## SOS1 Son of sevenless homolog 1 in Homo sapiens (entries 1 to 203 of 407)

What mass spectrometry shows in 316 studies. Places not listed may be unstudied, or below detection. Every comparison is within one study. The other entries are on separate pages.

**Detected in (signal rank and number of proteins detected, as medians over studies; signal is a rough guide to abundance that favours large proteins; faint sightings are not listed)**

- stem cell-derived islets | no. 520 of 4700 (1 study)
- TEX cells | no. 640 of 6800 (1 study)
- MEL202 R625G-DEG cells | no. 980 of 7900 (1 study)
- KBM-7 cells | no. 1200 of 7500 (1 study)
- MAST109 cells | no. 1700 of 8700 (1 study)
- KCNR cells | no. 1700 of 8700 (1 study)
- HEK293T cells (Homo sapiens with Severe acute respiratory syndrome coronavirus 2) | no. 1400 of 5200 (1 study)
- T cells | no. 1400 of 5100 (3 studies, 1100 to 2800)
- UT-7 cells | no. 1500 of 5900 (1 study)
- endothelial colony forming cells | no. 1900 of 8300 (1 study)
- Mast97 cells | no. 2000 of 8700 (1 study)
- BT-20 cells | no. 2000 of 8100 (1 study)
- OCI-Ly1 cells | no. 2000 of 7900 (1 study)
- LS180 cells | no. 2500 of 11000 (1 study)
- femoral artery | no. 1500 of 3600 (1 study)
- osteosarcoma cells | no. 2100 of 7100 (1 study)
- thyroid | no. 1200 of 2200 (1 study)
- NCI-H929 cells | no. 2400 of 8500 (1 study)
- blood platelets | no. 1600 of 3700 (2 studies, 1200 to 2000)
- induced neurons | no. 2300 of 7600 (3 studies, 1900 to 4000)
- HCCLM3 cells | no. 2000 of 5800 (1 study)
- osteoblasts | no. 2300 of 7100 (1 study)
- bone marrow mesenchymal stem cells | no. 2300 of 7100 (1 study)
- fibroblasts (Homo sapiens with Murine respirovirus) | no. 2400 of 7300 (1 study)
- hippocampus | no. 2000 of 5300 (1 study)
- skin fibroblasts | no. 2500 of 7300 (2 studies, 1700 to 3200)
- prefrontal cortex | no. 2700 of 8500 (1 study)
- OPM-2 cells | no. 2600 of 8100 (1 study)
- cortical organoids | no. 2200 of 5400 (2 studies, 2100 to 2200)
- Kasumi-1 cells | no. 1900 of 4200 (1 study)
- kidney tubular epithelial cells | no. 2900 of 9200 (1 study)
- CD8+ T cell clones | no. 1600 of 2800 (1 study)
- D283 Med cells | no. 2900 of 9600 (1 study)
- UPMM3 cells | no. 1700 of 3200 (1 study)
- 92-1 cells | no. 1600 of 2900 (1 study)
- pleura | no. 2300 of 5500 (1 study)
- UPMD2 cells | no. 1700 of 3200 (1 study)
- giant cell tumor of bone cells | no. 2600 of 7000 (1 study)
- JJN-3 cells | no. 2900 of 8400 (1 study)
- MDA-MB-468 cells | no. 2600 of 6700 (3 studies, 2500 to 4300)
- midbrain organoids | no. 2500 of 6300 (1 study)
- mesangial cells | no. 2700 of 6800 (1 study)
- UPMM2 cells | no. 1800 of 3000 (1 study)
- HFFF-TERT fibroblasts (Homo sapiens with Human betaherpesvirus 5) | no. 2900 of 7800 (1 study)
- PNT1A cells | no. 2400 of 5300 (1 study)
- THP-1 macrophages (Homo sapiens with Vaccinia virus) | no. 2800 of 7200 (1 study)
- iPSC-derived cortical neurons | no. 2400 of 5500 (2 studies, 1200 to 3600)
- HFFF2 cells | no. 2700 of 6700 (1 study)
- mammary epithelial and breast cancer cell lines | no. 2200 of 4300 (1 study)
- iPSC-derived dopaminergic neurons | no. 3100 of 8800 (1 study)
- Caco-2 cells | no. 2400 of 5200 (1 study)
- lentoid bodies | no. 3100 of 8700 (1 study)
- ARPE-19 cells | no. 3000 of 8300 (1 study)
- dermal microvascular endothelial cells | no. 2700 of 6500 (1 study)
- LM2 cells | no. 2900 of 7400 (1 study)
- K029A cells | no. 2700 of 6300 (1 study)
- SK-BR-3 cells | no. 2600 of 5700 (2 studies, 2300 to 3000)
- iPSC-derived neuronal cells | no. 3100 of 7600 (1 study)
- iPSC-derived neural cells | no. 3300 of 8300 (1 study)
- 1321N1 cells | no. 3700 of 11000 (1 study)
- SH-SY5Y cells | no. 3200 of 8000 (10 studies, middle half 2800 to 3900)
- HFFF-TERT fibroblasts (Homo sapiens with human cytomegalovirus) | no. 3100 of 7300 (1 study)
- HFFF2 cells (Homo sapiens with Human betaherpesvirus 5) | no. 3000 of 6800 (1 study)
- cultured breast cell line | no. 3000 of 6900 (1 study)
- CA1 region of hippocampus | no. 2700 of 5300 (1 study)
- platelets | no. 2200 of 3600 (2 studies, 2000 to 2400)
- RKO cells | no. 3100 of 7000 (5 studies, 2500 to 4500)
- KM12L4a cells | no. 2800 of 5600 (1 study)
- synovial membrane | no. 3100 of 7000 (1 study)
- NB1 cells | no. 3400 of 8300 (2 studies, 3300 to 3500)
- BT-549 cells | no. 3200 of 7500 (1 study)
- MM.1S cells | no. 3400 of 8300 (1 study)
- hCMEC/D3 cells | no. 2200 of 3200 (1 study)
- cultured adipocytes | no. 2900 of 6000 (1 study)
- fibroblasts | no. 3300 of 7500 (2 studies, 2400 to 4200)
- NALM-6 cells | no. 3500 of 8100 (1 study)
- medulloblastoma tumor | no. 3500 of 8300 (1 study)
- IMR-90 cells | no. 3300 of 7500 (1 study)
- NCI-H1568 cells | no. 3300 of 7200 (1 study)
- BT-474 cells | no. 3400 of 7700 (2 studies, 2600 to 4200)
- blood | no. 2300 of 3400 (1 study)
- LP-1 cells | no. 3500 of 8100 (1 study)
- HEK293 cells | no. 3500 of 8200 (10 studies, middle half 3100 to 4500)
- breast tumor | no. 3200 of 6700 (1 study)
- metastatic pancreatic ductal adenocarcinoma tumor | no. 3300 of 7000 (1 study)
- A673 cells | no. 3200 of 6300 (1 study)
- substantia nigra | no. 2900 of 5200 (1 study)
- pancreatic cancer cells | no. 3400 of 7000 (2 studies, 2600 to 4200)
- foreskin fibroblasts | no. 3800 of 9000 (1 study)
- white matter | no. 3300 of 6900 (1 study)
- iPSC-derived endothelial cells | no. 3300 of 6700 (1 study)
- subcutaneous adipose tissue | no. 2500 of 3900 (1 study)
- MCF10A cells | no. 3500 of 7500 (2 studies, 3100 to 3900)
- Huh7 cells | no. 4000 of 9800 (3 studies, 3700 to 6400)
- iPSC-derived retinal pigment epithelium | no. 3600 of 7600 (1 study)
- keratinocytes | no. 2500 of 3800 (1 study)
- PSN1 cells | no. 3900 of 8900 (1 study)
- differentiated neural progenitor cells | no. 3200 of 5900 (1 study)
- iPSC-derived macrophages | no. 3900 of 9100 (1 study)
- T47D cells | no. 3100 of 5600 (1 study)
- GAMG cells | no. 3600 of 7400 (1 study)
- MDA-MB-231-LM2 cells | no. 3100 of 5600 (1 study)
- LX-2 cells | no. 3600 of 7300 (2 studies, 3100 to 4100)
- SET-2 cells | no. 3200 of 5900 (1 study)
- A549-ACE2 cells (Homo sapiens with Severe acute respiratory syndrome coronavirus 2) | no. 3400 of 6300 (1 study)
- MEG-01 cells | no. 3600 of 7300 (2 studies, 2400 to 4800)
- peripheral blood mononuclear cells | no. 3400 of 6300 (3 studies, 2800 to 4400)
- cancer cell lines | no. 3600 of 7300 (1 study)
- SaOS-2 cells | no. 3600 of 7000 (1 study)
- HUVEC | no. 3900 of 8500 (3 studies, 3500 to 5800)
- U2OS cells | no. 3700 of 7500 (6 studies, 3100 to 4800)
- HaCaT cells (Homo sapiens with Human alphaherpesvirus 1) | no. 3500 of 6600 (1 study)
- A549-ACE2 cells | no. 3400 of 6300 (1 study)
- SK-MEL-28 cells | no. 4500 of 11000 (1 study)
- A549-hACE2 cells (Homo sapiens with Severe acute respiratory syndrome coronavirus 2) | no. 3500 of 6700 (1 study)
- head and neck squamous cell carcinoma tumor | no. 4200 of 9200 (1 study)
- A549-hACE2 cells | no. 3600 of 6700 (1 study)
- vertebra bone marrow | no. 3200 of 5400 (1 study)
- Hs 578T cells | no. 3300 of 5800 (1 study)
- KM12C cells | no. 3600 of 6800 (1 study)
- K562 cells | no. 3800 of 7400 (10 studies, middle half 3500 to 4700)
- 22Rv1 cells | no. 3600 of 6700 (3 studies, 2600 to 4800)
- pelvis bone marrow | no. 3200 of 5500 (1 study)
- embryoid bodies | no. 4300 of 9500 (1 study)
- Ramos cells | no. 3700 of 6800 (1 study)
- iPSC-derived astrocytes (Homo sapiens with JC polyomavirus) | no. 3900 of 7600 (1 study)
- PC-3 cells | no. 3800 of 7500 (5 studies, 2700 to 5300)
- sperm | no. 3700 of 6800 (2 studies, 2700 to 4600)
- MIA PaCa-2 cells | no. 3600 of 6500 (2 studies, 3500 to 3700)
- ovarian tumor | no. 3800 of 7300 (3 studies, 2600 to 4300)
- SUM159PT cells | no. 3600 of 6400 (2 studies, 2900 to 4400)
- BT40 cells | no. 3100 of 4600 (1 study)
- hTERT RPE-1 cells | no. 4000 of 7800 (2 studies, 3000 to 4900)
- cerebral organoids | no. 3900 of 7500 (3 studies, 3100 to 4400)
- OVCAR-3 cells | no. 4200 of 8700 (2 studies, 4200 to 4300)
- A375 cells | no. 4200 of 8500 (2 studies, 3500 to 4800)
- Panc 10.05 cells | no. 3400 of 5500 (1 study)
- A-498 cells | no. 3900 of 7400 (1 study)
- induced pluripotent stem cells | no. 4000 of 7700 (5 studies, 3200 to 5300)
- pancreatic tumor | no. 4200 of 8200 (2 studies, 4000 to 4400)
- medulloblastoma | no. 4000 of 7700 (2 studies, 3400 to 4600)
- DLD-1 cells | no. 4400 of 8900 (3 studies, 3600 to 4900)
- Jurkat cells | no. 4300 of 8400 (2 studies, 2800 to 5800)
- HAP1 cells | no. 4100 of 7900 (4 studies, 2700 to 4700)
- HepG2 cells | no. 4200 of 8000 (8 studies, middle half 3700 to 4500)
- dermal fibroblasts | no. 3700 of 6300 (2 studies, 2100 to 5200)
- VL-17A cells | no. 3600 of 6100 (1 study)
- HEK293T cells | no. 4000 of 7400 (13 studies, middle half 3200 to 5000)
- U-87 MG cells | no. 4000 of 7400 (1 study)
- OECM-1 cells | no. 3900 of 6700 (1 study)
- GSC456 glioblastoma stem cells | no. 4000 of 7000 (1 study)
- Calu-3 cells (Homo sapiens with Severe acute respiratory syndrome coronavirus 2) | no. 4100 of 7500 (2 studies, 3500 to 4700)
- Ishikawa cells | no. 3900 of 6800 (1 study)
- bronchial epithelial cells (Homo sapiens with Severe acute respiratory syndrome-related coronavirus) | no. 3500 of 5400 (1 study)
- glioblastoma cells | no. 4500 of 8700 (2 studies, 3400 to 5600)
- memory T cells | no. 3600 of 5500 (1 study)
- T-ALL cells | no. 4200 of 7500 (1 study)
- CD8+ CAR-T cells | no. 3900 of 6400 (1 study)
- iPSC-derived neurons | no. 4000 of 6900 (3 studies, 3800 to 4800)
- organotypic epidermis | no. 4000 of 6700 (1 study)
- U937 cells | no. 4100 of 7300 (1 study)
- A549 cells | no. 4200 of 7400 (9 studies, middle half 3700 to 4400)
- MV4-11 cells | no. 4400 of 8100 (2 studies, 4000 to 4700)
- brain organoids (Homo sapiens with Oropouche virus) | no. 3500 of 5200 (1 study)
- HCT116 cells | no. 4300 of 7800 (7 studies, 3000 to 5800)
- bronchial epithelial cells (Homo sapiens with Severe acute respiratory syndrome coronavirus 2) | no. 3600 of 5400 (1 study)
- perirhinal cortex | no. 3400 of 4900 (1 study)
- SK-N-BE(2) cells (Homo sapiens with Human alphaherpesvirus 3) | no. 3700 of 5600 (1 study)
- lymphoma cell lines | no. 4700 of 9100 (1 study)
- HMC3 cells | no. 4400 of 8100 (2 studies, 3200 to 5600)
- MDA-MB-231 cells | no. 4300 of 7700 (7 studies, 2500 to 6500)
- mesenchymal stem cells | no. 3900 of 6300 (1 study)
- HEL cells | no. 3700 of 5500 (1 study)
- bronchial epithelial cells | no. 3700 of 5500 (1 study)
- AML cells | no. 4100 of 6600 (1 study)
- iPSC-derived microglia | no. 4100 of 6700 (2 studies, 3800 to 4500)
- pericytes | no. 4100 of 6500 (1 study)
- SNU-C5 cells (Homo sapiens with Escherichia coli) | no. 4800 of 9100 (1 study)
- neural stem cells | no. 4600 of 8400 (2 studies, 3900 to 5400)
- SK-N-BE(2) cells | no. 3800 of 5600 (1 study)
- OV81.2 cells | no. 4300 of 7200 (1 study)
- bone marrow plasma cells | no. 3900 of 5900 (1 study)
- synovial fibroblasts | no. 3900 of 6000 (1 study)
- SNU-C5 cells | no. 4600 of 8000 (1 study)
- WM239A cells | no. 4400 of 7200 (1 study)
- OV231 cells | no. 4400 of 7200 (1 study)
- valve interstitial cells | no. 4500 of 7600 (1 study)
- umbilical vein endothelial cells | no. 4200 of 6500 (1 study)
- MFM223 and MDA-MB-231 cells | no. 4400 of 6900 (1 study)
- Merkel cell carcinoma xenograft tumor (Homo sapiens with Mus musculus) | no. 5400 of 11000 (1 study)
- double-positive cells | no. 4000 of 5800 (1 study)
- VCaP cells | no. 4400 of 7100 (1 study)
- embryonic stem cells | no. 5100 of 9300 (2 studies, 4900 to 5300)
- HT-29 cells | no. 5000 of 9100 (3 studies, 3600 to 5200)
- ME-1 cells | no. 4000 of 5800 (1 study)
- HaCaT cells | no. 4900 of 8400 (3 studies, 3700 to 5300)
- A549 cells (Homo sapiens with Influenza A virus) | no. 5000 of 8800 (2 studies, 4600 to 5400)
- lung | no. 5300 of 9800 (2 studies, 4900 to 5600)
- A2780 cells | no. 4600 of 7600 (2 studies, 4500 to 4800)
- pericytes (Homo sapiens with Severe acute respiratory syndrome coronavirus 2) | no. 4300 of 6500 (1 study)
- urothelial cells | no. 4700 of 7500 (1 study)
- HT-1080 cells | no. 5000 of 8500 (2 studies, 4700 to 5200)
- 1BR3-hTERT cells | no. 4600 of 7400 (1 study)